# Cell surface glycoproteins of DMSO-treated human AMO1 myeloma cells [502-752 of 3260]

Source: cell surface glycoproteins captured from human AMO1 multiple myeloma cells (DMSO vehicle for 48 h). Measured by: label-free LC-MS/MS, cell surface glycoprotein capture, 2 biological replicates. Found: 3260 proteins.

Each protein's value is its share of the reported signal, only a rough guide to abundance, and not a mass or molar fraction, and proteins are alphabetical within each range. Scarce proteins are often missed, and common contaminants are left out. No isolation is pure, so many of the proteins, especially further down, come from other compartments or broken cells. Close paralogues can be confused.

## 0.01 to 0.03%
ABCE1, ATP-binding cassette sub-family E member 1 | usual location: cytoplasm and mitochondrion
ABCF2, ATP-binding cassette sub-family F member 2
ACAD9, Complex I assembly factor ACAD9, mitochondrial | usual location: mitochondrion
ACO2, Aconitate hydratase, mitochondrial | usual location: mitochondrion
ACP1, Low molecular weight phosphotyrosine protein phosphatase | usual location: cytoplasm
ACSL3, Fatty acid CoA ligase Acsl3 | usual location: mitochondrion and peroxisome
ACSL4, Long-chain-fatty-acid--CoA ligase 4 | usual location: mitochondrion and peroxisome
ADNP, Activity-dependent neuroprotector homeobox protein | usual location: nucleus and chromosome
AHCY, Adenosylhomocysteinase | usual location: cytoplasm and melanosome
AIMP2, Aminoacyl tRNA synthase complex-interacting multifunctional protein 2 | usual location: cytoplasm and cytosol
ALDOA, Fructose-bisphosphate aldolase A | usual location: cytoplasm and myofibril
ALG5, Dolichyl-phosphate beta-glucosyltransferase | usual location: endoplasmic reticulum
ANXA2/ANXA2P2, Annexin A2 | usual location: secreted and extracellular space
AP1M1, AP-1 complex subunit mu-1 | usual location: Golgi and cytoplasmic vesicle
AP2B1, AP-2 complex subunit beta | usual location: cell membrane and membrane
AP2M1, AP-2 complex subunit mu | usual location: cell membrane and membrane
AP3D1, AP-3 complex subunit delta-1 | usual location: cytoplasm and Golgi
AP3M1, AP-3 complex subunit mu-1 | usual location: Golgi and cytoplasmic vesicle membrane
ARHGAP45, Rho GTPase-activating protein 45 | usual location: cytoplasm and cell projection
ASNS, Asparagine synthetase [glutamine-hydrolyzing]
ASS1, Argininosuccinate synthase | usual location: cytoplasm and cytosol
ATAD3B, ATPase family AAA domain-containing protein 3B | usual location: mitochondrion
ATP11B, Phospholipid-transporting ATPase IF | usual location: recycling endosome membrane and early endosome
ATP13A1, Endoplasmic reticulum transmembrane helix translocase | usual location: endoplasmic reticulum
ATP1A3, Sodium/potassium-transporting ATPase subunit alpha-3 | usual location: cell membrane
ATP2A3, Sarcoplasmic/endoplasmic reticulum calcium ATPase 3 | usual location: nucleus and endoplasmic reticulum
ATP5ME, ATP synthase F(0) complex subunit e, mitochondrial | usual location: mitochondrion
ATP6V1A, V-type proton ATPase catalytic subunit A | usual location: cytoplasm and cytosol
AUP1, Lipid droplet-regulating VLDL assembly factor AUP1 | usual location: endoplasmic reticulum and lipid droplet
BTN2A1, Butyrophilin subfamily 2 member A1 | usual location: membrane
BTN3A1, Butyrophilin subfamily 3 member A1 | usual location: cell membrane
CADM1, Cell adhesion molecule 1 | usual location: cell membrane and synapse
CAPN1, Calpain-1 catalytic subunit | usual location: cytoplasm and cell membrane
CD58, Lymphocyte function-associated antigen 3 | usual location: cell membrane
CD99, CD99 antigen | usual location: membrane
CDH17, Cadherin-17 | usual location: cell membrane
CFL1, Cofilin-1 | usual location: nucleus and cytoplasm
CHAMP1, Chromosome alignment-maintaining phosphoprotein 1 | usual location: nucleus and chromosome
CHCHD3, MICOS complex subunit MIC19 | usual location: mitochondrion and cytoplasm
CKAP5, Cytoskeleton-associated protein 5 | usual location: cytoplasm and cytoskeleton
CLPTM1, Putative lipid scramblase CLPTM1 | usual location: membrane
COPB2, Coatomer subunit beta' | usual location: cytoplasm and cytosol
COX6C, Cytochrome c oxidase subunit 6C | usual location: mitochondrion
COX7A2, Cytochrome c oxidase subunit 7A2, mitochondrial | usual location: mitochondrion
CPSF3, Cleavage and polyadenylation specificity factor subunit 3 | usual location: nucleus
CTBP1, C-terminal-binding protein 1 | usual location: cytoplasm and nucleus
CTR9, RNA polymerase-associated protein CTR9 homolog | usual location: nucleus
CUL4A, Cullin-4A
CYFIP2, Cytoplasmic FMR1-interacting protein 2 | usual location: cytoplasm and nucleus
DCTN1, Dynactin subunit 1 | usual location: cytoplasm and cytoskeleton
DDX17, Probable ATP-dependent RNA helicase DDX17 | usual location: nucleus and nucleolus
DDX3X/DDX3Y, ATP-dependent RNA helicase DDX3X | usual location: cell membrane and nucleus
DHX15, ATP-dependent RNA helicase DHX15 | usual location: nucleus and nucleolus
DIAPH1, Protein diaphanous homolog 1 | usual location: cell membrane and cell projection
DIMT1, Dimethyladenosine transferase | usual location: nucleus and nucleoplasm
DIS3, Exosome complex exonuclease RRP44 | usual location: cytoplasm and nucleus
DLD, Dihydrolipoyl dehydrogenase, mitochondrial | usual location: mitochondrion and nucleus
DLST, Dihydrolipoyllysine-residue succinyltransferase component of 2-oxoglutarate dehydrogenase complex, mitochondrial | usual location: mitochondrion and nucleus
DPM1, Dolichol-phosphate mannosyltransferase subunit 1 | usual location: endoplasmic reticulum
EFHD2, EF-hand domain-containing protein D2 | usual location: membrane raft
EFTUD2, 116 kDa U5 small nuclear ribonucleoprotein component | usual location: nucleus
EIF2S2, Eukaryotic translation initiation factor 2 subunit 2 | usual location: cytoplasm and cytosol
EIF2S3/EIF2S3B, Eukaryotic translation initiation factor 2 subunit 3 | usual location: cytoplasm and cytosol
EIF3D, Eukaryotic translation initiation factor 3 subunit D | usual location: cytoplasm
EIF3F, Eukaryotic translation initiation factor 3 subunit F | usual location: cytoplasm
EIF3G, Eukaryotic translation initiation factor 3 subunit G | usual location: cytoplasm and nucleus
EIF3L, Eukaryotic translation initiation factor 3 subunit L | usual location: cytoplasm
EIF4G1, Eukaryotic translation initiation factor 4 gamma 1 | usual location: cytoplasm and nucleus
EIF5B, Eukaryotic translation initiation factor 5B | usual location: cytoplasm
EMC1, ER membrane protein complex subunit 1 | usual location: endoplasmic reticulum
ERAP2, Endoplasmic reticulum aminopeptidase 2 | usual location: endoplasmic reticulum
ERGIC1, Endoplasmic reticulum-Golgi intermediate compartment protein 1 | usual location: endoplasmic reticulum and Golgi
ERGIC3, Endoplasmic reticulum-Golgi intermediate compartment protein 3 | usual location: endoplasmic reticulum and Golgi
ERLIN2, Erlin-2 | usual location: endoplasmic reticulum
ESYT2, Extended synaptotagmin-2 | usual location: cell membrane and endoplasmic reticulum
EVI2B, Protein EVI2B | usual location: membrane
FAF2, FAS-associated factor 2 | usual location: cytoplasm and lipid droplet
FAM120A, Constitutive coactivator of PPAR-gamma-like protein 1 | usual location: cytoplasm and cell membrane
FEN1, Flap endonuclease 1 | usual location: nucleus and nucleolus
FLII, Protein flightless-1 homolog | usual location: nucleus and cytoplasm
GALK1, Galactokinase
GNAI2, Guanine nucleotide-binding protein G(i) subunit alpha-2 | usual location: cytoplasm and cytoskeleton
GNAS, Guanine nucleotide-binding protein G(s) subunit alpha isoforms short | usual location: cell membrane
GOT2, Aspartate aminotransferase, mitochondrial | usual location: mitochondrion and cell membrane
GTPBP4, GTP-binding protein 4 | usual location: nucleus and nucleolus
H1-2/H1-1, Histone H1.2 | usual location: nucleus and chromosome
HACD3, Very-long-chain (3R)-3-hydroxyacyl-CoA dehydratase 3 | usual location: endoplasmic reticulum
HCFC1, Host cell factor 1 | usual location: cytoplasm and nucleus
HDHD5, Haloacid dehalogenase-like hydrolase domain-containing 5
HLA-DPA1, HLA class II histocompatibility antigen, DP alpha 1 chain | usual location: cell membrane and endoplasmic reticulum
HM13, Signal peptide peptidase | usual location: endoplasmic reticulum and membrane
HNRNPA1/HNRNPA1L2, Heterogeneous nuclear ribonucleoprotein A1 | usual location: nucleus and cytoplasm
HNRNPA3, Heterogeneous nuclear ribonucleoprotein A3 | usual location: nucleus
HNRNPH3, Heterogeneous nuclear ribonucleoprotein H3 | usual location: nucleus
HNRNPUL1, Heterogeneous nuclear ribonucleoprotein U-like protein 1 | usual location: nucleus
HSD17B10, 3-hydroxyacyl-CoA dehydrogenase type-2 | usual location: mitochondrion
HSP90AB2P, Putative heat shock protein HSP 90-beta 2 | usual location: cytoplasm
IDH3A, Isocitrate dehydrogenase [NAD] subunit alpha, mitochondrial | usual location: mitochondrion
IGF1R, Insulin-like growth factor 1 receptor | usual location: cell membrane
IGF2R, Cation-independent mannose-6-phosphate receptor | usual location: Golgi and endosome membrane
IKZF3, Zinc finger protein Aiolos | usual location: nucleus and cytoplasm
IPO7, Importin-7 | usual location: cytoplasm and nucleus
JCHAIN, Immunoglobulin J chain | usual location: secreted
KHSRP, Far upstream element-binding protein 2 | usual location: nucleus and cytoplasm
LAMP1, Lysosome-associated membrane glycoprotein 1 | usual location: lysosome and endosome membrane
LIG3, DNA ligase 3 | usual location: mitochondrion and nucleus
LMNB1, Lamin-B1 | usual location: nucleus
LRRC8C, Volume-regulated anion channel subunit LRRC8C | usual location: cell membrane and endoplasmic reticulum
LY9, T-lymphocyte surface antigen Ly-9 | usual location: membrane and cell membrane
MAGED2, Melanoma-associated antigen D2
MAGT1, Dolichyl-diphosphooligosaccharide--protein glycosyltransferase subunit MAGT1 | usual location: cell membrane and endoplasmic reticulum
MAN1A1, Mannosyl-oligosaccharide 1,2-alpha-mannosidase IA | usual location: Golgi
MCM2, DNA replication licensing factor MCM2 | usual location: nucleus and chromosome
MOGS, Mannosyl-oligosaccharide glucosidase | usual location: endoplasmic reticulum
MRPL16, Large ribosomal subunit protein uL16m | usual location: mitochondrion
MRPL9, Large ribosomal subunit protein bL9m | usual location: mitochondrion
MRPS15, Small ribosomal subunit protein uS15m | usual location: mitochondrion
MRPS5, Small ribosomal subunit protein uS5m | usual location: mitochondrion
MSN, Moesin | usual location: cell membrane and cytoplasm
MTCH2, Mitochondrial carrier homolog 2 | usual location: mitochondrion
MTHFD1L, Monofunctional C1-tetrahydrofolate synthase, mitochondrial | usual location: mitochondrion
MYL6, Myosin light polypeptide 6
MYO1D, Unconventional myosin-Id | usual location: cytoplasm and perikaryon
MYO1G, Unconventional myosin-Ig | usual location: cell membrane and cell projection
NAA15, N-alpha-acetyltransferase 15, NatA auxiliary subunit | usual location: cytoplasm and nucleus
NBAS, NBAS subunit of NRZ tethering complex | usual location: cytoplasm and endoplasmic reticulum
NCAPD2, Condensin complex subunit 1 | usual location: nucleus and cytoplasm
NCAPG, Condensin complex subunit 3 | usual location: nucleus and cytoplasm
NDUFA10, NADH dehydrogenase [ubiquinone] 1 alpha subcomplex subunit 10, mitochondrial | usual location: mitochondrion
NDUFA4, Cytochrome c oxidase subunit NDUFA4 | usual location: mitochondrion
NDUFA6, NADH dehydrogenase [ubiquinone] 1 alpha subcomplex subunit 6 | usual location: mitochondrion
NIPSNAP1, Protein NipSnap homolog 1 | usual location: mitochondrion
NKRF, NF-kappa-B-repressing factor | usual location: nucleus and nucleolus
NOC3L, Nucleolar complex protein 3 homolog | usual location: nucleus and nucleolus
NOP2, 28S rRNA (cytosine(4447)-C(5))-methyltransferase | usual location: nucleus and nucleolus
NSF, Vesicle-fusing ATPase | usual location: cytoplasm
NUMA1, Nuclear mitotic apparatus protein 1 | usual location: nucleus and nucleoplasm
NUP107, Nuclear pore complex protein Nup107 | usual location: nucleus and nuclear pore complex
NUP133, Nuclear pore complex protein Nup133 | usual location: nucleus and nuclear pore complex
NUP160, Nuclear pore complex protein Nup160 | usual location: nucleus and nuclear pore complex
NUP214, Nuclear pore complex protein Nup214 | usual location: nucleus and nuclear pore complex
NUP98, Nuclear pore complex protein Nup98-Nup96 | usual location: nucleus and nuclear pore complex
OXSR1, Serine/threonine-protein kinase OSR1 | usual location: cytoplasm
PABPC4, Polyadenylate-binding protein 4 | usual location: cytoplasm
PAICS, Bifunctional phosphoribosylaminoimidazole carboxylase/phosphoribosylaminoimidazole succinocarboxamide synthetase
PDIA4, Protein disulfide-isomerase A4 | usual location: endoplasmic reticulum and melanosome
POLR2B, DNA-directed RNA polymerase II subunit RPB2 | usual location: nucleus
PPIA, Peptidyl-prolyl cis-trans isomerase A | usual location: cytoplasm and secreted
PPM1G, Protein phosphatase 1G | usual location: cytoplasm and membrane
PPP2R1A, Serine/threonine-protein phosphatase 2A 65 kDa regulatory subunit A alpha isoform | usual location: cytoplasm and nucleus
PRDX3, Thioredoxin-dependent peroxide reductase, mitochondrial | usual location: mitochondrion and cytoplasm
PRPF31, U4/U6 small nuclear ribonucleoprotein Prp31 | usual location: nucleus and cajal body
PRPF40A, Pre-mRNA-processing factor 40 homolog A | usual location: nucleus
PRPS2, Ribose-phosphate pyrophosphokinase 2
PSMD12, 26S proteasome non-ATPase regulatory subunit 12
PSMD13, 26S proteasome non-ATPase regulatory subunit 13
PSMD14, 26S proteasome non-ATPase regulatory subunit 14
PTCD3, Small ribosomal subunit protein mS39 | usual location: mitochondrion
PTPN6, Tyrosine-protein phosphatase non-receptor type 6 | usual location: cytoplasm and nucleus
RAB1A, Ras-related protein Rab-1A | usual location: Golgi and endoplasmic reticulum
RASAL3, RAS protein activator like-3 | usual location: cytoplasm and cell cortex
RBBP4, Histone-binding protein RBBP4 | usual location: nucleus and chromosome
RBM15, RNA-binding protein 15 | usual location: nucleus and nucleoplasm
RBM25, RNA-binding protein 25 | usual location: nucleus and cytoplasm
RBM39, RNA-binding protein 39 | usual location: nucleus
RER1, Protein RER1 | usual location: Golgi
RFT1, Man(5)GlcNAc(2)-PP-dolichol translocation protein RFT1 | usual location: endoplasmic reticulum
RPL35, Large ribosomal subunit protein uL29 | usual location: cytoplasm
RPS10, Small ribosomal subunit protein eS10 | usual location: cytoplasm and nucleus
RPS24, Small ribosomal subunit protein eS24 | usual location: cytoplasm and nucleus
RPS25, Small ribosomal subunit protein eS25 | usual location: cytoplasm
RSL1D1, Ribosomal L1 domain-containing protein 1 | usual location: nucleus and nucleolus
RUVBL2, RuvB-like 2 | usual location: nucleus and nucleoplasm
S1PR4, Sphingosine 1-phosphate receptor 4 | usual location: cell membrane
SAE1, SUMO-activating enzyme subunit 1 | usual location: nucleus
SAMD9, Sterile alpha motif domain-containing protein 9 | usual location: cytoplasm
SART3, Spliceosome associated factor 3, U4/U6 recycling protein | usual location: nucleus and nucleoplasm
SCARB2, Lysosome membrane protein 2 | usual location: lysosome
SEC11C, Signal peptidase complex catalytic subunit SEC11C | usual location: endoplasmic reticulum
SEC31A, Protein transport protein Sec31A | usual location: cytoplasm and cytoplasmic vesicle
SEC61B, Protein transport protein Sec61 subunit beta | usual location: endoplasmic reticulum
SEC63, Translocation protein SEC63 homolog | usual location: endoplasmic reticulum
SEL1L, Protein sel-1 homolog 1 | usual location: endoplasmic reticulum
SEPTIN9, Septin-9 | usual location: cytoplasm and cytoskeleton
SERBP1, SERPINE1 mRNA-binding protein 1 | usual location: cytoplasm and nucleus
SF3A1, Splicing factor 3A subunit 1 | usual location: nucleus
SF3A3, Splicing factor 3A subunit 3 | usual location: nucleus
SF3B6, Splicing factor 3B subunit 6 | usual location: nucleus
SFPQ, Splicing factor, proline- and glutamine-rich | usual location: nucleus and cytoplasm
SKIC3, Superkiller complex protein 3 | usual location: cytoplasm and nucleus
SLC16A1, Monocarboxylate transporter 1 | usual location: cell membrane and basolateral cell membrane
SLC19A1, Reduced folate transporter | usual location: cell membrane and apical cell membrane
SLC20A2, Sodium-dependent phosphate transporter 2 | usual location: cell membrane and apical cell membrane
SLC25A10, Mitochondrial dicarboxylate carrier | usual location: mitochondrion
SLC25A20, Mitochondrial carnitine/acylcarnitine carrier protein | usual location: mitochondrion
SLC25A22, Mitochondrial glutamate carrier 1 | usual location: mitochondrion
SLC35B2, Adenosine 3'-phospho 5'-phosphosulfate transporter 1 | usual location: Golgi
SLC38A2, Sodium-coupled neutral amino acid symporter 2 | usual location: cell membrane
SLC39A6, Zinc transporter ZIP6 | usual location: cell membrane and cell projection
SLC43A1, Large neutral amino acids transporter small subunit 3 | usual location: cell membrane and apical cell membrane
SLC44A1, Choline transporter-like protein 1 | usual location: cell membrane and mitochondrion
SLC6A9, Sodium- and chloride-dependent glycine transporter 1 | usual location: cell membrane
SLC7A6, Y+L amino acid transporter 2 | usual location: cell membrane
SLC9A1, Sodium/hydrogen exchanger 1 | usual location: cell membrane and basolateral cell membrane
SNRNP70, U1 small nuclear ribonucleoprotein 70 kDa | usual location: nucleus and nucleoplasm
SNRPD2, Small nuclear ribonucleoprotein Sm D2 | usual location: cytoplasm and cytosol
SNU13, NHP2-like protein 1 | usual location: nucleus and nucleolus
SRM, Spermidine synthase
SRSF7, Serine/arginine-rich splicing factor 7 | usual location: nucleus and cytoplasm
SSRP1, FACT complex subunit SSRP1 | usual location: nucleus and nucleolus
STAG2, Cohesin subunit SA-2 | usual location: nucleus and chromosome
STAT1, Signal transducer and activator of transcription 1-alpha/beta | usual location: cytoplasm and nucleus
STOM, Stomatin | usual location: cell membrane and cytoplasm
SUCLG2, Succinate--CoA ligase [GDP-forming] subunit beta, mitochondrial | usual location: mitochondrion
SUGP2, SURP and G-patch domain-containing protein 2 | usual location: nucleus
SUPT16H, FACT complex subunit SPT16 | usual location: nucleus and chromosome
SURF4, Surfeit locus protein 4 | usual location: endoplasmic reticulum and Golgi
SYMPK, Symplekin | usual location: cytoplasm and cytoskeleton
TAP1, Antigen peptide transporter 1 | usual location: endoplasmic reticulum
TAP2, Antigen peptide transporter 2 | usual location: endoplasmic reticulum
TARDBP, TAR DNA-binding protein 43 | usual location: nucleus and cytoplasm
TCOF1, Treacle protein | usual location: nucleus and nucleolus
TEX10, Testis-expressed protein 10 | usual location: nucleus and nucleoplasm
THRAP3, Thyroid hormone receptor-associated protein 3 | usual location: nucleus and nucleoplasm
TIMM50, Mitochondrial import inner membrane translocase subunit TIM50 | usual location: mitochondrion and nucleus
TMEM237, Transmembrane protein 237 | usual location: membrane and cell projection
TMPO, Lamina-associated polypeptide 2, isoform alpha | usual location: nucleus and chromosome
TNPO1, Transportin-1 | usual location: cytoplasm and nucleus
TOP1, DNA topoisomerase 1 | usual location: nucleus and nucleolus
TRIP13, Pachytene checkpoint protein 2 homolog
TUBA4A, Tubulin alpha-4A chain | usual location: cytoplasm and cytoskeleton
TUBB4A, Tubulin beta-4A chain | usual location: cytoplasm and cytoskeleton
U2SURP, U2 snRNP-associated SURP motif-containing protein | usual location: nucleus
UBA2, SUMO-activating enzyme subunit 2 | usual location: cytoplasm and nucleus
UBA5, Ubiquitin-like modifier-activating enzyme 5 | usual location: cytoplasm and nucleus
UMPS, Uridine 5'-monophosphate synthase
UPF1, Regulator of nonsense transcripts 1 | usual location: cytoplasm and p-body
USP7, Ubiquitin carboxyl-terminal hydrolase 7 | usual location: nucleus and cytoplasm
USP9X, Ubiquitin carboxyl-terminal hydrolase 9X | usual location: cytoplasm and cytosol
UTP20, Small subunit processome component 20 homolog | usual location: nucleus and nucleolus
VDAC1, Non-selective voltage-gated ion channel VDAC1 | usual location: mitochondrion and cell membrane
VWA8, von Willebrand factor A domain-containing protein 8 | usual location: mitochondrion and peroxisome
WASHC5, WASH complex subunit 5 | usual location: cytoplasm and cytosol
WDR64, WD repeat-containing protein 64
XAB2, Pre-mRNA-splicing factor SYF1 | usual location: nucleus
XPO7, Exportin-7 | usual location: cytoplasm and nucleus
XRCC6, X-ray repair cross-complementing protein 6 | usual location: nucleus and chromosome
YWHAE, 14-3-3 protein epsilon | usual location: nucleus and cytoplasm
YWHAG, 14-3-3 protein gamma | usual location: cytoplasm and cytosol
ZC3H11A, Zinc finger CCCH domain-containing protein 11A | usual location: nucleus
ZC3H18, Zinc finger CCCH domain-containing protein 18 | usual location: nucleus